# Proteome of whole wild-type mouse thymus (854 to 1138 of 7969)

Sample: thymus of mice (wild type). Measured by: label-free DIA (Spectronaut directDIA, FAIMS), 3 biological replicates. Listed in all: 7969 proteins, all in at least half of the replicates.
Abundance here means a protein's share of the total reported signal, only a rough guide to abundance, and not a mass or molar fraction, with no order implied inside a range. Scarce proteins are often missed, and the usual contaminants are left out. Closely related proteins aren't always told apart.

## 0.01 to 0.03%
- Abce1 ATP-binding cassette sub-family E member 1 [P61222]
- Acaa1b 3-ketoacyl-CoA thiolase B, peroxisomal [Q8VCH0]
- Acadvl Very long-chain specific acyl-CoA dehydrogenase, mitochondrial [P50544]
- Aco1 Cytoplasmic aconitate hydratase [P28271]
- Adsl Adenylosuccinate lyase [P54822]
- Adss2 Adenylosuccinate synthetase isozyme 2 [P46664]
- Ahcyl2 Putative adenosylhomocysteinase 3 [Q68FL4]
- Ak3 GTP:AMP phosphotransferase AK3, mitochondrial [Q9WTP7]
- Alcam CD166 antigen [Q61490]
- Aldh4a1 Delta-1-pyrroline-5-carboxylate dehydrogenase, mitochondrial [Q8CHT0]
- Ap1g1 AP-1 complex subunit gamma-1 [P22892]
- Ap2a1 AP-2 complex subunit alpha-1 [P17426]
- Ap2m1 AP-2 complex subunit mu [P84091]
- Arf5 ADP-ribosylation factor 5 [P84084]
- Arl6ip5 PRA1 family protein 3 [Q8R5J9]
- Arl8b ADP-ribosylation factor-like protein 8B [Q9CQW2]
- Arpc5l Actin-related protein 2/3 complex subunit 5-like protein [Q9D898]
- Atad2b ATPase family, AAA domain containing 2B [E9Q166]
- Atp1b3 Sodium/potassium-transporting ATPase subunit beta-3 [P97370]
- Atp2a1 Sarcoplasmic/endoplasmic reticulum calcium ATPase 1 [Q8R429]
- Atp5mg ATP synthase F(0) complex subunit g, mitochondrial [Q9CPQ8]
- Atp6v1b2 V-type proton ATPase subunit B, brain isoform [P62814]
- Atp6v1e1 V-type proton ATPase subunit E 1 [P50518]
- Baz1b Tyrosine-protein kinase BAZ1B [Q9Z277]
- Bin2 Bridging integrator 2 [D3Z6Q9]
- Blvra Biliverdin reductase A [Q9CY64]
- Bud31 Protein BUD31 homolog [Q6PGH1]
- C3 Complement C3 [P01027]
- Cab39 Calcium-binding protein 39 [Q06138]
- Capg Macrophage-capping protein [P24452]
- Capn2 Calpain-2 catalytic subunit [O08529]
- Caprin1 Caprin-1 [Q60865]
- Cbl E3 ubiquitin-protein ligase CBL [P22682]
- Cbr3 Carbonyl reductase [NADPH] 3 [Q8K354]
- Cd36 Platelet glycoprotein 4 [Q08857]
- Cd5 T-cell surface glycoprotein CD5 [P13379]
- Cd68 Macrosialin [P31996]
- Cdc5l Cell division cycle 5-like protein [Q6A068]
- Cdipt CDP-diacylglycerol--inositol 3-phosphatidyltransferase [Q8VDP6]
- Cdk1 Cyclin-dependent kinase 1 [P11440]
- Celf2 CUGBP Elav-like family member 2 [Q9Z0H4]
- Chdh Choline dehydrogenase, mitochondrial [Q8BJ64]
- Chmp4b Charged multivesicular body protein 4b [Q9D8B3]
- Cnpy2 Protein canopy homolog 2 [Q9QXT0]
- Copg1 Coatomer subunit gamma-1 [Q9QZE5]
- Copz1 Coatomer subunit zeta-1 [P61924]
- Cryl1 Lambda-crystallin homolog [Q99KP3]
- Csnk2b Casein kinase II subunit beta [P67871]
- Csrp1 Cysteine and glycine-rich protein 1 [P97315]
- Ctbp1 C-terminal-binding protein 1 [O88712]
- Cyc1 Cytochrome c1, heme protein, mitochondrial [Q9D0M3]
- Cyria CYFIP-related Rac1 interactor A [Q8BHZ0]
- Cyrib CYFIP-related Rac1 interactor B [Q921M7]
- Dbi Acyl-CoA-binding protein [P31786]
- Dctn2 Dynactin subunit 2 [Q99KJ8]
- Ddx23 RNA helicase [D3Z0M9]
- Decr1 2,4-dienoyl-CoA reductase [(3E)-enoyl-CoA-producing], mitochondrial [Q9CQ62]
- Dhrs1 Dehydrogenase/reductase SDR family member 1 [Q99L04]
- Dnajc7 DnaJ homolog subfamily C member 7 [Q9QYI3]
- Dnm1l Dynamin-1-like protein [Q8K1M6]
- Dock2 Dedicator of cytokinesis protein 2 [Q8C3J5]
- Dock8 Dedicator of cytokinesis protein 8 [Q8C147]
- Dpp3 Dipeptidyl peptidase 3 [Q99KK7]
- Dpp4 Dipeptidyl peptidase 4 [P28843]
- Drg1 Developmentally-regulated GTP-binding protein 1 [P32233]
- Dsp Desmoplakin [E9Q557]
- Dtymk Thymidylate kinase [P97930]
- Dync1li1 Cytoplasmic dynein 1 light intermediate chain 1 [Q8R1Q8]
- Dynll2 Dynein light chain 2, cytoplasmic [Q9D0M5]
- Dynlrb1 Dynein light chain roadblock-type 1 [P62627]
- Eefsec Selenocysteine-specific elongation factor [Q9JHW4]
- Efhd2 EF-hand domain-containing protein D2 [Q9D8Y0]
- Eif1a Eukaryotic translation initiation factor 1A [Q60872]
- Eif2s2 Eukaryotic translation initiation factor 2 subunit 2 [Q99L45]
- Eif3h Eukaryotic translation initiation factor 3 subunit H [Q91WK2]
- Eif3m Eukaryotic translation initiation factor 3 subunit M [Q99JX4]
- Eif4e Eukaryotic translation initiation factor 4E [P63073]
- Eif4g1 Eukaryotic translation initiation factor 4 gamma 1 [Q6NZJ6]
- Eif4h Eukaryotic translation initiation factor 4H [Q9WUK2]
- Elmo1 Engulfment and cell motility protein 1 [Q8BPU7]
- Ephx1 Epoxide hydrolase 1 [Q9D379]
- Eppk1 Epiplakin [Q8R0W0]
- Fam107b Protein FAM107B [Q3TGF2]
- Farsa Phenylalanine--tRNA ligase alpha subunit [Q8C0C7]
- Fgb Fibrinogen beta chain [Q8K0E8]
- Fkbp2 Peptidyl-prolyl cis-trans isomerase FKBP2 [P45878]
- Fmnl1 Formin-like protein 1 [Q9JL26]
- Frg1 Protein FRG1 [P97376]
- Fscn1 Fascin [Q61553]
- Fxr2 RNA-binding protein FXR2 [Q9WVR4]
- G3bp2 Ras GTPase-activating protein-binding protein 2 [P97379]
- G6pdx Glucose-6-phosphate 1-dehydrogenase X [Q00612]
- Gar1 H/ACA ribonucleoprotein complex subunit 1 [Q9CY66]
- Glrx3 Glutaredoxin-3 [Q9CQM9]
- Glyr1 Cytokine-like nuclear factor N-PAC [Q922P9]
- Gmfb Glia maturation factor beta [Q9CQI3]
- Gnai3 Guanine nucleotide-binding protein G(i) subunit alpha-3 [Q9DC51]
- Gnas Guanine nucleotide-binding protein G(s) subunit alpha isoforms XLas [Q6R0H7]
- Gpd2 Glycerol-3-phosphate dehydrogenase, mitochondrial [Q64521]
- Grpel1 GrpE protein homolog 1, mitochondrial [Q99LP6]
- Gsr Glutathione reductase, mitochondrial [P47791]
- Gtf2i General transcription factor II-I [Q9ESZ8]
- H2-K1 H-2 class I histocompatibility antigen, K-B alpha chain [P01901]
- Hdac2 Histone deacetylase 2 [P70288]
- Hexb Beta-hexosaminidase subunit beta [P20060]
- Hm13 Signal peptide peptidase [Q9D8V0]
- Hnrnpdl Heterogeneous nuclear ribonucleoprotein D-like [Q9Z130]
- Hnrnpll Heterogeneous nuclear ribonucleoprotein L-like [Q921F4]
- Hnrnpul1 Heterogeneous nuclear ribonucleoprotein U-like protein 1 [Q8VDM6]
- Hspg2 Basement membrane-specific heparan sulfate proteoglycan core protein [Q05793]
- Ide Insulin-degrading enzyme [Q9JHR7]
- Idh3b Isocitrate dehydrogenase [Q91VA7]
- Idh3g Isocitrate dehydrogenase [NAD] subunit gamma 1, mitochondrial [P70404]
- Ifi47 GTP-binding protein [Q61635]
- Ikzf1 DNA-binding protein Ikaros [Q03267]
- Ilf3 Interleukin enhancer-binding factor 3 [Q9Z1X4]
- Ilk Scaffold protein ILK [O55222]
- Ipo7 Importin-7 [Q9EPL8]
- Isg15 Ubiquitin-like protein ISG15 [Q64339]
- Isyna1 Inositol-3-phosphate synthase 1 [Q9JHU9]
- Itgb1 Integrin beta-1 [P09055]
- Itpa Inosine triphosphate pyrophosphatase [Q9D892]
- Kpna4 Importin subunit alpha-3 [O35343]
- Lamp2 Lysosome-associated membrane glycoprotein 2 [P17047]
- Lcp2 Lymphocyte cytosolic protein 2 [Q60787]
- Lig1 DNA ligase 1 [P37913]
- Lmnb2 Lamin-B2 [P21619]
- Lrpprc Leucine-rich PPR motif-containing protein, mitochondrial [Q6PB66]
- Lsm7 U6 snRNA-associated Sm-like protein LSm7 [Q9CQQ8]
- Lum Lumican [P51885]
- Ly75 Lymphocyte antigen 75 [Q60767]
- Lypla2 Acyl-protein thioesterase 2 [Q9WTL7]
- Mad2l1 Mitotic spindle assembly checkpoint protein MAD2A [Q9Z1B5]
- Map4 Microtubule-associated protein 4 [P27546]
- Me2 NAD-dependent malic enzyme, mitochondrial [Q99KE1]
- Mri1 Methylthioribose-1-phosphate isomerase [Q9CQT1]
- Msh2 DNA mismatch repair protein Msh2 [P43247]
- Mtarc2 Mitochondrial amidoxime reducing component 2 [Q922Q1]
- Mthfd1l Monofunctional C1-tetrahydrofolate synthase, mitochondrial [Q3V3R1]
- Mtrex Exosome RNA helicase MTR4 [Q9CZU3]
- Mvp Major vault protein [Q9EQK5]
- Myg1 MYG1 exonuclease [Q9JK81]
- Myo1g Unconventional myosin-Ig [Q5SUA5]
- Naa15 N-alpha-acetyltransferase 15, NatA auxiliary subunit [Q80UM3]
- Naga Alpha-N-acetylgalactosaminidase [Q9QWR8]
- Nampt Nicotinamide phosphoribosyltransferase [Q99KQ4]
- Napa Alpha-soluble NSF attachment protein [Q9DB05]
- Ncapd2 Condensin complex subunit 1 [Q8K2Z4]
- Ncbp1 Nuclear cap-binding protein subunit 1 [Q3UYV9]
- Ndufa10 NADH dehydrogenase [ubiquinone] 1 alpha subcomplex subunit 10, mitochondrial [Q99LC3]
- Ndufb11 NADH dehydrogenase [ubiquinone] 1 beta subcomplex subunit 11, mitochondrial [O09111]
- Ndufs2 NADH dehydrogenase [ubiquinone] iron-sulfur protein 2, mitochondrial [Q91WD5]
- Ndufs8 NADH dehydrogenase [ubiquinone] iron-sulfur protein 8, mitochondrial [Q8K3J1]
- Npepps Puromycin-sensitive aminopeptidase [Q11011]
- Nqo1 NAD(P)H dehydrogenase [quinone] 1 [Q64669]
- Nras GTPase NRas [P08556]
- Nsf Vesicle-fusing ATPase [P46460]
- Nsun2 RNA cytosine C(5)-methyltransferase NSUN2 [Q1HFZ0]
- Nucb1 Nucleobindin-1 [Q02819]
- Nup93 Nuclear pore complex protein Nup93 [Q8BJ71]
- Pafah1b2 Platelet-activating factor acetylhydrolase IB subunit alpha2 [Q61206]
- Pafah1b3 Platelet-activating factor acetylhydrolase IB subunit alpha1 [Q61205]
- Parp1 Poly [ADP-ribose] polymerase 1 [P11103]
- Pc Pyruvate carboxylase, mitochondrial [Q05920]
- Pcnp PEST proteolytic signal-containing nuclear protein [Q6P8I4]
- Pdap1 28 kDa heat- and acid-stable phosphoprotein [Q3UHX2]
- Pdcd5 Programmed cell death protein 5 [P56812]
- Pds5a Sister chromatid cohesion protein PDS5 homolog A [Q6A026]
- Pepd Xaa-Pro dipeptidase [Q11136]
- Pfdn2 Prefoldin subunit 2 [O70591]
- Pgm1 Phosphoglucomutase-1 [Q9D0F9]
- Pgrmc1 Membrane-associated progesterone receptor component 1 [O55022]
- Phf5a PHD finger-like domain-containing protein 5A [P83870]
- Phpt1 14 kDa phosphohistidine phosphatase [Q9DAK9]
- Pitpnb Phosphatidylinositol transfer protein beta isoform [P53811]
- Pld3 5'-3' exonuclease PLD3 [O35405]
- Plec Plectin [Q9QXS1]
- Plgrkt Plasminogen receptor (KT) [Q9D3P8]
- Plin3 Perilipin-3 [Q9DBG5]
- Pmpca Mitochondrial-processing peptidase subunit alpha [Q9DC61]
- Pmpcb Mitochondrial-processing peptidase subunit beta [Q9CXT8]
- Pnn Pinin [O35691]
- Ppih Peptidyl-prolyl cis-trans isomerase H [Q9D868]
- Ppp1r7 Protein phosphatase 1 regulatory subunit 7 [Q3UM45]
- Ppp2r2a Serine/threonine-protein phosphatase 2A 55 kDa regulatory subunit B alpha isoform [Q6P1F6]
- Prmt5 Protein arginine N-methyltransferase 5 [Q8CIG8]
- Prpf31 U4/U6 small nuclear ribonucleoprotein Prp31 [Q8CCF0]
- Psmb11 Proteasome subunit beta type-11 [Q8BG41]
- Psmd14 26S proteasome non-ATPase regulatory subunit 14 [O35593]
- Psmd4 26S proteasome non-ATPase regulatory subunit 4 [O35226]
- Psmd5 26S proteasome non-ATPase regulatory subunit 5 [Q8BJY1]
- Psmd6 26S proteasome non-ATPase regulatory subunit 6 [Q99JI4]
- Psmd8 26S proteasome non-ATPase regulatory subunit 8 [Q9CX56]
- Qars1 Glutamine--tRNA ligase [Q8BML9]
- Rab18 Ras-related protein Rab-18 [P35293]
- Rab1b Ras-related protein Rab-1B [Q9D1G1]
- Rab21 Ras-related protein Rab-21 [P35282]
- Rab8a Ras-related protein Rab-8A [P55258]
- Ralb Ras-related protein Ral-B [Q9JIW9]
- Rap2c Ras-related protein Rap-2c [Q8BU31]
- Rfc2 Replication factor C subunit 2 [Q9WUK4]
- Rhog Rho-related GTP-binding protein RhoG [P84096]
- Rnmt mRNA cap guanine-N(7) methyltransferase [Q9D0L8]
- Rnpep Aminopeptidase B [Q8VCT3]
- Rpa1 Replication protein A 70 kDa DNA-binding subunit [Q8VEE4]
- Rps24 Small ribosomal subunit protein eS24 [P62849]
- Rps26 Small ribosomal subunit protein eS26 [P62855]
- Rrbp1 Ribosome-binding protein 1 [Q99PL5]
- Rsl1d1 Ribosomal L1 domain-containing protein 1 [Q8BVY0]
- Rtn4 Reticulon-4 [Q99P72]
- Runx1 Runt-related transcription factor 1 [Q03347]
- Sacm1l Phosphatidylinositol-3-phosphatase SAC1 [Q9EP69]
- Samm50 Sorting and assembly machinery component 50 homolog [Q8BGH2]
- Sar1a Small COPII coat GTPase SAR1A [P36536]
- Sar1b Small COPII coat GTPase SAR1B [Q9CQC9]
- Sash3 SAM and SH3 domain-containing protein 3 [Q8K352]
- Sec22b Vesicle-trafficking protein SEC22b [O08547]
- Sec31a Protein transport protein Sec31A [Q3UPL0]
- Sec61a1 Protein transport protein Sec61 subunit alpha isoform 1 [P61620]
- Sephs1 Selenide, water dikinase 1 [Q8BH69]
- Serpinb9 Leukocyte elastase inhibitor [O08797]
- Sh2d1a SH2 domain-containing protein 1A [O88890]
- Sh3kbp1 SH3 domain-containing kinase-binding protein 1 [Q8R550]
- Slc3a2 Amino acid transporter heavy chain SLC3A2 [P10852]
- Slc44a2 Choline transporter-like protein 2 [Q8BY89]
- Slc4a1 Band 3 anion transport protein [P04919]
- Smarca4 SWI/SNF-related matrix-associated actin-dependent regulator of chromatin subfamily A member 4 [Q3TKT4]
- Smc2 Structural maintenance of chromosomes protein 2 [Q8CG48]
- Smc3 Structural maintenance of chromosomes protein 3 [Q9CW03]
- Smc4 Structural maintenance of chromosomes protein 4 [Q8CG47]
- Smu1 WD40 repeat-containing protein SMU1 [Q3UKJ7]
- Snrpc U1 small nuclear ribonucleoprotein C [Q62241]
- Snrpf Small nuclear ribonucleoprotein F [P62307]
- Snrpg Small nuclear ribonucleoprotein G [P62309]
- Snw1 SNW domain-containing protein 1 [Q9CSN1]
- Snx3 Sorting nexin-3 [O70492]
- Sp110 Sp110 nuclear body protein [Q8BVK9]
- Spcs2 Signal peptidase complex subunit 2 [Q9CYN2]
- Spn Leukosialin [P15702]
- Spr Sepiapterin reductase [Q64105]
- Spta1 Spectrin alpha chain, erythrocytic 1 [P08032]
- Src Proto-oncogene tyrosine-protein kinase Src [P05480]
- Stt3a Dolichyl-diphosphooligosaccharide--protein glycosyltransferase subunit STT3A [P46978]
- Sumo1 Small ubiquitin-related modifier 1 [P63166]
- Sun2 SUN domain-containing protein 2 [Q8BJS4]
- Surf4 Surfeit locus protein 4 [Q64310]
- Tap2 Antigen peptide transporter 2 [P36371]
- Tars1 Threonine--tRNA ligase 1, cytoplasmic [Q9D0R2]
- Tcea1 Transcription elongation factor A protein 1 [P10711]
- Tcerg1 Transcription elongation regulator 1 [Q8CGF7]
- Tecr Very-long-chain enoyl-CoA reductase [Q9CY27]
- Tex2 Testis-expressed protein 2 [Q6ZPJ0]
- Tfg TFG protein [Q9Z1A1]
- Tfrc Transferrin receptor protein 1 [Q62351]
- Tgm2 Protein-glutamine gamma-glutamyltransferase 2 [P21981]
- Thumpd1 THUMP domain-containing protein 1 [Q99J36]
- Tia1 Cytotoxic granule associated RNA binding protein TIA1 [P52912]
- Tmed7 Transmembrane p24 trafficking protein 7 [D3YZZ5]
- Tmx3 Protein disulfide-isomerase TMX3 [Q8BXZ1]
- Tnpo1 Transportin-1 [Q8BFY9]
- Tnpo2 Transportin-2 [Q99LG2]
- Tomm70 Mitochondrial import receptor subunit TOM70 [Q9CZW5]
- Tpp2 Tripeptidyl-peptidase 2 [Q64514]
- Tpr Nucleoprotein TPR [F6ZDS4]
- Tst Thiosulfate sulfurtransferase [P52196]
- Ttll12 Tubulin--tyrosine ligase-like protein 12 [Q3UDE2]
- Twf2 Twinfilin-2 [Q9Z0P5]
- Uchl5 Ubiquitin carboxyl-terminal hydrolase isozyme L5 [Q9WUP7]
- Ufm1 Ubiquitin-fold modifier 1 [P61961]
- Uggt1 UDP-glucose:glycoprotein glucosyltransferase 1 [Q6P5E4]
- Umps Uridine 5'-monophosphate synthase [P13439]
- Upf1 Regulator of nonsense transcripts 1 [Q9EPU0]
- Uqcrb Cytochrome b-c1 complex subunit 7 [Q9D855]
- Usp14 Ubiquitin carboxyl-terminal hydrolase 14 [Q9JMA1]
- Usp7 Ubiquitin carboxyl-terminal hydrolase 7 [Q6A4J8]
- Vasp Vasodilator-stimulated phosphoprotein [P70460]
- Vav1 Proto-oncogene vav [P27870]
- Vcl Vinculin [Q64727]
- Vps29 Vacuolar protein sorting-associated protein 29 [Q9QZ88]
- Vps4b Vacuolar protein sorting-associated protein 4B [P46467]
- Wasf2 Actin-binding protein WASF2 [Q8BH43]
- Yars1 Tyrosine--tRNA ligase, cytoplasmic [Q91WQ3]
- Yrdc Threonylcarbamoyl-AMP synthase [Q3U5F4]
- Zap70 Tyrosine-protein kinase ZAP-70 [P43404]
- Znf207 BUB3-interacting and GLEBS motif-containing protein ZNF207 [Q9JMD0]